## Homo sapiens TTC28 Tetratricopeptide repeat protein 28 [Q96AY4]

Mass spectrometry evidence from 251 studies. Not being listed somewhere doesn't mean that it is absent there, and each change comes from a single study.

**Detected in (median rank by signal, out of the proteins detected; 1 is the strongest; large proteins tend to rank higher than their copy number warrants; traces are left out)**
* lung microvascular endothelial cells; #280 of 4600 (1 study)
* D283 Med cells; #580 of 9600 (1 study)
* iPSC-derived midbrain progenitor cells; #740 of 6700 (1 study)
* iPSC-derived neural cells; #950 of 8300 (1 study)
* GSC456 glioblastoma stem cells; #1200 of 7000 (1 study)
* iPSC-derived cortical neurons; #1300 of 5500 (2 studies, 1200 to 1400)
* MRC-5 cells; #1600 of 5900 (1 study)
* fibroblasts (Homo sapiens with Murine respirovirus); #1800 of 7300 (1 study)
* NCI-H2030 cells; #1700 of 6200 (1 study)
* lentoid bodies; #2100 of 8700 (1 study)
* MRC-5 cells (Homo sapiens with Simian adenovirus Y25 with Severe acute respiratory syndrome coronavirus 2); #1800 of 5900 (1 study)
* cancer cell lines; #2100 of 7300 (1 study)
* MEL202 R625G-DEG cells; #2300 of 7900 (1 study)
* PNT1A cells; #1900 of 5300 (1 study)
* prostate; #1400 of 2500 (1 study)
* embryonic stem cells; #2600 of 9300 (2 studies, 2500 to 2700)
* RC-K8 cells; #2500 of 7800 (1 study)
* induced neurons; #2500 of 7600 (3 studies, 770 to 3200)
* HFFF-TERT fibroblasts (Homo sapiens with Human betaherpesvirus 5); #2400 of 7000 (2 studies)
* COR-L24 cells; #2700 of 8500 (1 study)
* ARPE-19 cells; #2800 of 8300 (1 study)
* BT-549 cells; #2600 of 7500 (1 study)
* iPSC-derived astrocytes (Homo sapiens with JC polyomavirus); #2600 of 7600 (1 study)
* PANC-1 cells; #2600 of 6800 (2 studies, 1100 to 4000)
* ovarian clear cell carcinoma cells; #2500 of 6100 (1 study)
* NB1 cells; #2900 of 8300 (2 studies, 1600 to 4200)
* NCI-H929 cells; #2900 of 8500 (1 study)
* RCC4 cells; #2500 of 6300 (1 study)
* SaOS-2 cells; #2700 of 7000 (1 study)
* LM2 cells; #2800 of 7400 (1 study)
* Ewing sarcoma cells; #2800 of 7300 (1 study)
* TIG-3 cells; #2700 of 6700 (1 study)
* midbrain organoids; #2600 of 6300 (1 study)
* skin fibroblasts; #2700 of 6500 (2 studies, 2100 to 3300)
* 1321N1 cells; #3500 of 11000 (1 study)
* KBM-7 cells; #2900 of 7500 (1 study)
* SH-SY5Y cells; #2900 of 7500 (11 studies, middle half 2200 to 4200)
* iPSC-derived dopaminergic neurons; #3200 of 8800 (1 study)
* breast tumor; #2400 of 4600 (1 study)
* Kasumi-1 cells; #2300 of 4500 (1 study)
* embryoid bodies; #3000 of 7200 (1 study)
* iPSC-derived retinal pigment epithelium; #3000 of 7600 (1 study)
* HEK293A cells; #2400 of 4400 (1 study)
* MV4-11 cells; #3000 of 7000 (4 studies, 1400 to 4000)
* DAOY cells; #3000 of 7000 (1 study)
* endothelial colony forming cells; #3300 of 8300 (1 study)
* HEK293 Flp-In cells; #3300 of 8400 (1 study)
* HFFF2 cells (Homo sapiens with Human betaherpesvirus 5); #3000 of 6800 (1 study)
* mesangial cells; #3000 of 6800 (1 study)
* fibroblasts; #3100 of 7000 (2 studies, 1800 to 4400)
* HFFF2 cells; #3000 of 6700 (1 study)
* kidney tubular epithelial cells; #3600 of 9200 (1 study)
* glioma stem cells; #3500 of 8500 (2 studies, 2400 to 4600)
* synovial fibroblasts; #3000 of 6000 (1 study)
* medulloblastoma; #3400 of 7700 (2 studies, 3000 to 3700)
* iPSC-derived neurons; #3300 of 6900 (5 studies, 2800 to 4500)
* LX-2 cells; #3400 of 7300 (2 studies, 2200 to 4600)
* HFFF-TERT fibroblasts (Homo sapiens with human cytomegalovirus); #3000 of 5800 (1 study)
* cortical organoids; #2900 of 5400 (2 studies, 2300 to 3600)
* iPSC-derived neuronal cells; #3500 of 7600 (1 study)
* aortic endothelial cells; #3700 of 8600 (1 study)
* HepG2 cells; #3500 of 7800 (10 studies, middle half 2000 to 4600)
* A673 cells; #3100 of 5900 (2 studies, 2600 to 3700)
* kidney endothelial cells; #3800 of 8500 (1 study)
* neural stem cells; #3800 of 8400 (2 studies, 2900 to 4600)
* medulloblastoma tumor; #3800 of 8300 (1 study)
* lung endothelial cells; #3900 of 8500 (1 study)
* cardiac endothelial cells; #3800 of 8400 (1 study)
* MDA-MB-468 cells; #4400 of 11000 (1 study)
* glioblastoma cells; #3600 of 7200 (3 studies, 3500 to 6100)
* brain endothelial cells; #3900 of 8500 (1 study)
* osteoblasts; #3600 of 7100 (1 study)
* MIA PaCa-2 cells; #3300 of 6100 (3 studies, 1500 to 3500)
* Ishikawa cells; #3500 of 6800 (1 study)
* liver endothelial cells; #3900 of 8400 (1 study)
* foreskin fibroblasts; #3700 of 7200 (1 study)
* differentiated neural progenitor cells; #3300 of 5900 (1 study)
* KCNR cells; #4000 of 8700 (1 study)
* iPSC-derived cardiomyocytes; #4000 of 8600 (2 studies, 3400 to 4700)
* Flp-In 293 cells; #3800 of 7700 (1 study)
* OVCAR-8 cells; #3600 of 6600 (1 study)
* articular chondrocytes; #3700 of 7200 (1 study)
* dermal fibroblasts; #3100 of 5000 (3 studies, 1900 to 3900)
* THP-1 macrophages; #3700 of 7100 (1 study)
* HUVEC; #4200 of 8900 (2 studies, 3600 to 4800)
* HEK293 cells; #4000 of 7900 (16 studies, middle half 3500 to 4300)
* THP-1 macrophages (Homo sapiens with Vaccinia virus); #3800 of 7200 (1 study)
* JJN-3 cells; #4200 of 8400 (1 study)
* cerebral organoids; #4000 of 7700 (2 studies, 3800 to 4100)
* MAST109 cells; #4200 of 8700 (1 study)
* synovial membrane; #3800 of 7000 (1 study)
* Huh7 cells (Homo sapiens with MERS coronavirus); #3800 of 6900 (1 study)
* umbilical vein endothelial cells; #3700 of 6500 (1 study)
* HEK293T cells; #3900 of 7400 (15 studies, middle half 2600 to 4500)
* blood outgrowth endothelial cells; #4200 of 8300 (1 study)
* HCT116 cells; #4500 of 9000 (2 studies, 3600 to 5300)
* Huh7 cells; #4400 of 8700 (4 studies, 3400 to 6300)
* Mast97 cells; #4400 of 8700 (1 study)
* bone marrow mesenchymal stromal cells; #3600 of 5800 (1 study)
* SK-OV-3 cells; #3300 of 4800 (1 study)
* HAP1 cells; #4100 of 7200 (7 studies, 1600 to 4800)
* EA.hy926 cells; #4200 of 7900 (2 studies, 4100 to 4400)
* SK-MEL-28 cells; #5000 of 11000 (1 study)
* brain organoids (Homo sapiens with Oropouche virus); #3500 of 5200 (1 study)
* fibroblasts (Homo sapiens with human cytomegalovirus); #3900 of 6600 (1 study)
* valve interstitial cells; #4200 of 7600 (1 study)
* heart left ventricle; #3500 of 5300 (2 studies, 1500 to 5600)
* soleus muscle; #3700 of 5800 (1 study)
* cultured adipocytes; #3800 of 6000 (1 study)
* QBI-293 cells; #4100 of 7000 (1 study)
* SUM159PT cells; #4100 of 6800 (2 studies, 4000 to 4200)
* SK-N-BE(2) cells (Homo sapiens with Human alphaherpesvirus 3); #3700 of 5600 (1 study)
* mesenchymal stem cells; #4200 of 6900 (2 studies, 4100 to 4200)
* PC-3 cells; #4400 of 7500 (5 studies, 3900 to 5200)
* iPSC-derived astrocytes; #4200 of 6900 (3 studies, 3800 to 4200)
* Flp-In T-REx 293 cells; #4600 of 8300 (1 study)
* A549 cells (Homo sapiens with Simian adenovirus Y25 with Severe acute respiratory syndrome coronavirus 2); #4100 of 6400 (1 study)
* BE(2)-C cells; #4400 of 7400 (1 study)
* A549 cells; #4600 of 7800 (8 studies, middle half 4200 to 5000)
* induced pluripotent stem cells; #4600 of 8000 (7 studies, 1300 to 5500)
* SK-N-BE(2) cells; #4200 of 6600 (2 studies, 3600 to 4800)
* Ewing sarcoma xenograft tumors (Homo sapiens with Mus musculus); #3900 of 5600 (1 study)
* liver sinusoidal endothelial cells; #4300 of 6800 (1 study)
* melanoma cells; #4500 of 7400 (1 study)
* dermal microvascular endothelial cells; #4200 of 6500 (1 study)
* 293T cells; #4600 of 7600 (1 study)
* 293T cells (Homo sapiens with Severe acute respiratory syndrome coronavirus 2); #4600 of 7600 (1 study)
* Huh7 cells (Homo sapiens with Severe acute respiratory syndrome coronavirus 2); #4600 of 7600 (1 study)
* adrenal gland; #4500 of 6900 (2 studies, 3900 to 5000)
* A549 cells (Homo sapiens with Influenza A virus); #5100 of 8800 (2 studies, 4800 to 5400)
* breast; #4700 of 7300 (1 study)
* T-REx-293 cells; #5200 of 8900 (1 study)
* iPSC-derived cardiac cells; #4600 of 6800 (1 study)
* A549-hACE2 cells (Homo sapiens with Severe acute respiratory syndrome coronavirus 2); #4600 of 6700 (1 study)
* A549-hACE2 cells; #4600 of 6700 (1 study)
* A2780 cells; #4800 of 7600 (2 studies, 4300 to 5400)
* SEM cells; #5100 of 8100 (1 study)
* retinal pigment epithelium; #4700 of 7100 (1 study)
* MDA-MB-231 cells; #5400 of 9400 (3 studies, 3100 to 6600)
* HMC3 cells; #5100 of 8200 (1 study)
* LS180 cells; #5900 of 11000 (1 study)
* renal proximal tubular epithelial cells; #5000 of 7500 (1 study)
* renal proximal tubular epithelial cells (Homo sapiens with BK polyomavirus); #5000 of 7500 (1 study)
* A-498 cells; #4900 of 7400 (1 study)
* OV231 cells; #4900 of 7200 (1 study)
* CD34+ hematopoietic stem/progenitor cells; #4800 of 7000 (1 study)
* NCI-H660 cells; #5700 of 9500 (1 study)
* OVCAR-3 cells; #5600 of 8700 (2 studies, 5100 to 6000)
* cholangiocytes; #5200 of 7500 (1 study)
* Merkel cell carcinoma xenograft tumor (Homo sapiens with Mus musculus); #6200 of 11000 (1 study)

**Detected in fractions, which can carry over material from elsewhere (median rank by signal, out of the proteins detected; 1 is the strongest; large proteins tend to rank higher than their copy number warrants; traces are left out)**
* HEK293 cells, polysome fractions 11-20; #620 of 2300 (1 study)

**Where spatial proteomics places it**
* cytosol; NCI-H1975 cells, NCI-H2009 cells, HEK293 cells, SGBS adipocytes, SGBS preadipocytes, A549 cells

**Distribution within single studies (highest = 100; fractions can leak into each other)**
* thyroid cancer cells 100, soft tissue cancer cell lines 60, autonomic ganglia cancer cell lines 54, liver cancer cell lines 53, down to large intestine cancer cell lines 14
* BT-549 cells 100, HCC1569 cells 72, HCC1187 cells 68, HCC1937 cells 47, down to HCC1954 cells 28
* CAL-51 cells 100, MDA-MB-157 cells 94, T47D cells 70, HCC1143 cells 51, down to BT-20 cells 30
* BT-549 cells 100, MDA-MB-453 cells 79, MDA-MB-231 cells 78, HCC1599 cells 64, down to HCC2157 cells 54
* embryoid bodies 100, foreskin fibroblasts 81, induced pluripotent stem cells 36
* MV4-11 cells 100, RS4;11 cells 11, MM1 cells 11, Kasumi-1 cells 9, down to OCI-AML3 cells 1
* ALL-PO cells 100, COG-LL-355h cells 96, KOPN-8 cells 93, HAL-01 cells 91, down to ALL-SIL cells 12
* HEK293T cells 100, RPE1 cells 49, U2OS cells 28, HCT116 cells 10
* NCI-H2030 cells 100, BLM cells 30, LPS141 cells 28, NCI-H1975 cells 27, down to MCF7 cells 11

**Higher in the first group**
* day 25 vs day 0 of differentiation — human cerebral organoids derived from stem cells — 2x (n=4)
* day 43 vs day 0 of differentiation — human cerebral organoids derived from stem cells — 1.8x (n=4)
* day 120 vs day 0 of differentiation — human cerebral organoids derived from stem cells — 1.6x (n=4)
* doxycycline-induced EWSR1-ERG knockdown vs untreated — human CHLA-25 Ewing sarcoma cells with doxycycline-inducible EWSR1-ERG shRNA — 1.6x (n=3)
* embryoid bodies vs iPSCs — embryoid bodies differentiated from human hi12 iPSCs vs human hi12 induced pluripotent stem cells — 2.6x (n=3)
* embryoid body differentiation vs undifferentiated stem cells — embryoid bodies differentiated from human H9 embryonic stem cells vs human H9 embryonic stem cells — 1.5x (n=3)
* serum starvation (0.01% FBS, 1 day) vs complete medium — proliferative early-passage human IMR90 lung fibroblasts — 1.6x (n=3)
* day 2 vs day 0 of neuronal differentiation — H9 human embryonic stem cells differentiating into induced neurons by NGN2 induction — 1.5x (n=2)
* day 4 vs day 0 of neuronal differentiation — H9 human embryonic stem cells differentiating into induced neurons by NGN2 induction — 2.3x (n=2)
* day 6 vs day 0 of neuronal differentiation — H9 human embryonic stem cells differentiating into induced neurons by NGN2 induction — 3.1x (n=2)
* day 8 vs day 0 of neuronal differentiation — H9 human embryonic stem cells differentiating into induced neurons by NGN2 induction — 3.6x (n=2); this study has 2 more such comparisons
* day 7 of neuronal induction vs undifferentiated iPSCs — human iPSC-derived cells carrying doxycycline-inducible NGN2, cultured feeder-free — 4.6x (n=3)
* day 14 of neuronal induction vs undifferentiated iPSCs — human iPSC-derived cells carrying doxycycline-inducible NGN2, cultured feeder-free — 4.6x (n=3)
* day 60 vs day 5 of maturation, wild type — human iPSC-derived cardiomyocytes — 27x (n=3)
* day 60 vs day 5 of maturation, cTnC D65A mutant — human iPSC-derived cardiomyocytes — 62x (n=3)
* day 3 of neuronal differentiation vs undifferentiated iPSCs — human KOLF2.1J iPSCs differentiated into neurons in culture — 2.4x (n=5)
* day 7 of neuronal differentiation vs undifferentiated iPSCs — human KOLF2.1J iPSCs differentiated into neurons in culture — 3.2x (n=5)
* day 10 of neuronal differentiation vs undifferentiated iPSCs — human KOLF2.1J iPSCs differentiated into neurons in culture — 4.5x (n=5)
* day 14 of neuronal differentiation vs undifferentiated iPSCs — human KOLF2.1J iPSCs differentiated into neurons in culture — 4.8x (n=5); this study has 2 more such comparisons
* day 15 of differentiation vs day 0, wild type — human LUHMES cells differentiated towards neurons in culture — 3.5x (n=3)
* day 3 vs day 0 of neuronal induction, 2D culture — human ReNcell neural stem cells differentiated into neurons — 1.6x (n=2)
* day 8 vs day 0 of neuronal induction, 2D culture — human ReNcell neural stem cells differentiated into neurons — 1.7x (n=2)
* day 18 vs day 0 of neuronal induction, 2D culture — human ReNcell neural stem cells differentiated into neurons — 1.4x (n=2)
* day 8 vs day 0 of neuronal induction, 3D culture — human ReNcell neural stem cells differentiated into neurons — 1.5x (n=2)
* day 18 vs day 0 of neuronal induction, 3D culture — human ReNcell neural stem cells differentiated into neurons — 1.5x (n=2)
* differentiated vs undifferentiated, wild type — human SH-SY5Y neuroblastoma cells — 1.5x (n=3)
* 40 nM bis-HTE-dd-cGAMP for 18 h vs untreated — human THP-1 monocytic cells — 1.5x (n=4)

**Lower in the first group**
* triple-negative breast tumor vs matched adjacent non-tumor tissue — surgically resected breast tissue from patients with triple-negative breast cancer — 1.8x (n=9)
* rosiglitazone vs solvent control — adipocytes differentiated in culture from stromal vascular fraction cells of human subcutaneous adipose tissue — 1.9x (n=7)
* AAV5 triple transfection (72 h) vs mock transfection — human FreeStyle 293-F (HEK293) suspension cells — 3.5x (n=3)
* MG132 vs DMSO in complete medium — human HEK293T cells — 1.7x (n=4)
* MG132 vs DMSO in cysteine-free medium — human HEK293T cells — 2.1x (n=4)
* narciclasine (24 h) vs DMSO — human HMC3 microglial cells — 1.5x (n=3)
* iPSC 201B7 vs parental dermal fibroblasts — human induced pluripotent stem cells 201B7 vs human dermal fibroblasts HDF1388 in culture — 2x (n=3)
* day 17 of differentiation vs day 0 — human induced pluripotent stem cells differentiated into keratinocytes in culture — 1.6x (n=5)
* day 4 of differentiation vs day 0 iPSCs — human Ff-I01 iPSCs differentiated into hepatocyte-like cells in 2D culture — 1.9x (n=2)
* day 7 of differentiation vs day 0 iPSCs — human Ff-I01 iPSCs differentiated into hepatocyte-like cells in 2D culture — 3.1x (n=3)
* day 9 of differentiation vs day 0 iPSCs — human Ff-I01 iPSCs differentiated into hepatocyte-like cells in 2D culture — 2.8x (n=3)
* day 11 of differentiation vs day 0 iPSCs — human Ff-I01 iPSCs differentiated into hepatocyte-like cells in 2D culture — 2.7x (n=3); this study has 3 more such comparisons
* LNCaP prostate cancer cells vs benign RWPE-1 cells, both in MEM — human LNCaP prostate cancer cells vs human RWPE-1 benign prostate epithelial cells — 1.7x (n=3)
* palbociclib alone (enlarged) vs palbociclib plus Torin1 for 6 days — human RPE1 cells arrested in G1 with palbociclib — 1.3x (n=3)
* CTCF degradation by IAA (48 h) vs untreated — human SEM B-cell acute lymphoblastic leukemia cells carrying an auxin-inducible degron on CTCF — 1.3x (n=3)
* rosiglitazone vs DMSO (8 days) — in vitro differentiated human SGBS adipocytes — 1.5x (n=3)
* retinoic acid (7 days) vs vehicle — human SH-SY5Y neuroblastoma cells — quantified only in vehicle 7 d (n=3)
* differentiation for 10 days vs undifferentiated, wild type — human SH-SY5Y neuroblastoma cells — 1.7x (n=3)
* temozolomide for 21 days vs untreated — human U251 glioblastoma cells under continuous temozolomide treatment — 1.6x (n=5)
* TBXT-inhibiting DARPin D4 vs control DARPin E3_5, both with non-targeting sgRNA — human UM-Chor1 chordoma cells expressing Cas9 — 1.7x (n=3)
* TBXT-inhibiting DARPin D4 vs control DARPin E3_5, both with IGFBP3 knockout — human UM-Chor1 chordoma cells expressing Cas9 — 1.7x (n=3)

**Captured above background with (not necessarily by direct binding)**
* BirA*-TLK2 pull-down vs BirA* alone — streptavidin pull-downs of biotinylated proteins from human AD-293 cells transiently expressing BirA* fusions, grown with biotin — 2.1x (n=9)
* EIF4A2-BirA-FLAG BioID vs empty BirA-FLAG BioID — human cells expressing BirA-FLAG fusion proteins, biotin-labelled proteins — 2.1x (n=2)
* EIF4A2-BirA-FLAG BioID vs EGFP-BirA-FLAG BioID — human cells expressing BirA-FLAG fusion proteins, biotin-labelled proteins — 2.7x (n=2)
* wild-type HA-N-MYC pull-down vs control pull-down — anti-HA pull-downs from human HEK293 cells — quantified only in WT N-MYC (n=2)
* P44L HA-N-MYC pull-down vs control pull-down — anti-HA pull-downs from human HEK293 cells — quantified only in P44L N-MYC (n=2)
* HA-miniTurboID-DPP9 S730A pull-down vs cells without bait, both with thapsigargin — streptavidin pull-downs of biotinylated proteins from human HEK293 DPP9 knockout Flp-In T-REx cells — quantified only in mTB-DPP9 S730A bait (n=2)
* Halo-SAP25 1-200 pull-down vs Halo alone — Halo-tag affinity purifications from transiently transfected human 293T cells — quantified only in SAP25 1-200 (n=2)
* Halo-SAP25 del110-119 pull-down vs Halo alone — Halo-tag affinity purifications from transiently transfected human 293T cells — quantified only in SAP25 del110-119 (n=3)
* Halo-SAP25 LL149-150AA pull-down vs Halo alone — Halo-tag affinity purifications from transiently transfected human 293T cells — quantified only in SAP25 LL149-150AA (n=3)
* BirA*-LSD1 pull-down vs BirA*-NLS — streptavidin pull-downs from human HEK293T cells transiently expressing BirA* fusion proteins — 5.8x (n=3)
* HDAC1-BirA* pull-down vs BirA*-NLS — streptavidin pull-downs from human HEK293T cells transiently expressing BirA* fusion proteins — 6x (n=3)
* BirA*-CoREST1 pull-down vs BirA*-NLS — streptavidin pull-downs from human HEK293T cells transiently expressing BirA* fusion proteins — 9.8x (n=3)
* BirA*-PHF21A pull-down vs BirA*-NLS — streptavidin pull-downs from human HEK293T cells transiently expressing BirA* fusion proteins — 5.8x (n=3)
* TRMT112-BirA* pull-down vs eGFP-BirA* — BioID streptavidin pull-downs from human HEK293T cells — 2.8x (n=5)
* BioID1-LRRK2 pull-down vs BioID1 tag alone — BioID1 streptavidin pull-downs from human HEK293T cells — 11x (n=8)

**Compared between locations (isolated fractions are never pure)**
* cultured fibroblasts vs cultured keratinocytes — Homo sapiens — quantified only in fibroblasts (n=5)
* fibroblasts vs iPSCs — Homo sapiens — 2.1x higher (n=3)
* nuclear fraction vs cytoplasmic fraction — Homo sapiens HEK293F cells — 1.7x lower (n=4)
* nucleus vs whole cell input — human neural stem cells — 1.6x lower (n=4)
* nucleus vs cytosol — human neural stem cells — 1.8x lower (n=4)
* fibroblast-like synoviocytes vs mesenchymal stromal cells — Homo sapiens — 1.8x higher (n=5)

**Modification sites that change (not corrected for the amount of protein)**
* K1471 ubiquitylation (diGly) (Q96AY4): FT385 (USP30 inhibitor) vs no inhibitor, both with antimycin A/oligomycin A — human SH-SY5Y neuroblastoma cells — 3.3x lower (n=2)
* S1380 phosphorylation (Q96AY4): 10% serum (10 min) vs untreated — human ML-1 cells — 2.4x lower (n=4)
* S2104 phosphorylation (Q96AY4): 10% serum (10 min) vs untreated — human HepG2 cells — 30x lower (n=4)
* S2104 phosphorylation (Q96AY4): 4 days vs 0 min of differentiation — human pluripotent stem cells differentiating into cerebral organoids — 1.9x higher (n=4)
* S2104 phosphorylation (Q96AY4): 8 days vs 0 min of differentiation — human pluripotent stem cells differentiating into cerebral organoids — 2.1x higher (n=4)
* S2104 and/or S2108 phosphorylation (Q96AY4): CT45 siRNA vs control siRNA, untreated — human 59M ovarian cancer cells — 1.8x higher (n=4)
* S2104 and/or S2108 phosphorylation (Q96AY4): monkeypox virus infection (24 h) vs mock — human foreskin fibroblast HFF-1 cells — 2.3x higher (n=5)
* S2104 and/or S2108 phosphorylation (Q96AY4): SCF (8 min) vs untreated — human skin-derived mast cells cultured from skin — 3.2x higher (n=3)
* S2104 and/or S2108 phosphorylation (Q96AY4): SCF (30 min) vs untreated — human skin-derived mast cells cultured from skin — 4.8x higher (n=3)
* S2104 and/or S2108 phosphorylation (Q96AY4): SCF (8 min) vs untreated — human skin-derived mast cells cultured from foreskin tissue — 3.2x higher (n=3)
* S2104 and/or S2108 phosphorylation (Q96AY4): SCF (30 min) vs untreated — human skin-derived mast cells cultured from foreskin tissue — 4.8x higher (n=3)
* S2108 phosphorylation (Q96AY4): 10% serum (10 min) vs untreated — human cardiac myocytes (HCM) in culture — 1.7x higher (n=4)
* S2108 phosphorylation (Q96AY4): MRTX1257 (24 h) vs DMSO — human MIA PaCa-2 pancreatic cancer cells — 1.4x lower (n=4)
* S2108 phosphorylation (Q96AY4): 10% serum (10 min) vs untreated — human ML-1 cells — 1.9x higher (n=4)
* S2108 phosphorylation (Q96AY4): USP7 inhibitor (4 h) vs untreated — human retinal pigment epithelial cells — 1.3x higher (n=2)
* S2108 phosphorylation (Q96AY4): insulin (10 nM, 15 min) vs unstimulated — human SH-SY5Y neuroblastoma cells, serum-starved for 4 h — 1.6x higher (n=5)
* S2108 phosphorylation (Q96AY4): IGF-1 (10 nM, 15 min) vs unstimulated — human SH-SY5Y neuroblastoma cells, serum-starved for 4 h — 1.6x higher (n=6)
* S2108 phosphorylation (Q96AY4): 4 days vs 0 min of differentiation — human pluripotent stem cells differentiating into cerebral organoids — 1.9x higher (n=4)
* S2108 phosphorylation (Q96AY4): 8 days vs 0 min of differentiation — human pluripotent stem cells differentiating into cerebral organoids — 1.7x higher (n=4)
* S2117 phosphorylation (Q96AY4): 10% serum (10 min) vs untreated — human cardiac myocytes (HCM) in culture — 60x lower (n=4)
* S2120 phosphorylation (Q96AY4): vvDD-IL2 vaccinia virus infection vs mock — human PANC-1 pancreatic carcinoma cells — 1.4x lower (n=4)
* S2224 phosphorylation (Q96AY4): 10% serum (10 min) vs untreated — human cardiac myocytes (HCM) in culture — 1.6x higher (n=4)
* S2224 phosphorylation (Q96AY4): activation for 15 min vs unstimulated — human Jurkat T cells — 2.1x higher (n=3)
* S2224 phosphorylation (Q96AY4): 10% serum (10 min) vs untreated — human ML-1 cells — 1.6x higher (n=4)
* S2224 phosphorylation (Q96AY4): differentiated adipocytes (solvent) vs preadipocytes — differentiated human SGBS adipocytes at day 12 vs human SGBS preadipocytes — 2.7x higher (n=4)
* S2224 phosphorylation (Q96AY4): 4 days vs 0 min of differentiation — human pluripotent stem cells differentiating into cerebral organoids — 2.2x higher (n=4)
* S2224 phosphorylation (Q96AY4): 8 days vs 0 min of differentiation — human pluripotent stem cells differentiating into cerebral organoids — 2.3x higher (n=4)
* S2271 phosphorylation (Q96AY4): 10% serum (10 min) vs untreated — human cardiac myocytes (HCM) in culture — 1.7x lower (n=4)
* S2271 phosphorylation (Q96AY4): 10% serum (10 min) vs untreated — human ML-1 cells — 7.1x lower (n=4)
* S2307 phosphorylation (Q96AY4): 10% serum (10 min) vs untreated — human MIA PaCa-2 cells — 6.6x lower (n=4)
* S2398 phosphorylation (Q96AY4): 10% serum (10 min) vs untreated — human ML-1 cells — 1.8x lower (n=4)
* S2398 phosphorylation (Q96AY4): vvDD-IL2 vaccinia virus infection vs mock — human PANC-1 pancreatic carcinoma cells — 1.6x lower (n=4)
* S2398 phosphorylation (Q96AY4): 4 days vs 0 min of differentiation — human pluripotent stem cells differentiating into cerebral organoids — 1.8x higher (n=4)
* S2398 phosphorylation (Q96AY4): 8 days vs 0 min of differentiation — human pluripotent stem cells differentiating into cerebral organoids — 2.1x higher (n=4)
* S28 phosphorylation (Q96AY4): DYRK1A(WT)-SFB overexpression vs parental — human RPE-1 retinal pigment epithelial cells — 1.5x lower (n=4)
* S28 phosphorylation (Q96AY4): kinase-dead DYRK1A(K188R)-SFB vs wild-type DYRK1A-SFB overexpression — human RPE-1 retinal pigment epithelial cells — 1.5x higher (n=4)
* S28 phosphorylation (Q96AY4): 4 days vs 0 min of differentiation — human pluripotent stem cells differentiating into cerebral organoids — 1.4x higher (n=4)
* S28 phosphorylation (Q96AY4): 8 days vs 0 min of differentiation — human pluripotent stem cells differentiating into cerebral organoids — 1.5x higher (n=4)
* S4 phosphorylation (Q96AY4): 10% serum (10 min) vs untreated — human HepG2 cells — 4x lower (n=4)
* S47 phosphorylation (Q96AY4): 8 days vs 0 min of differentiation — human pluripotent stem cells differentiating into cerebral organoids — 1.9x higher (n=4)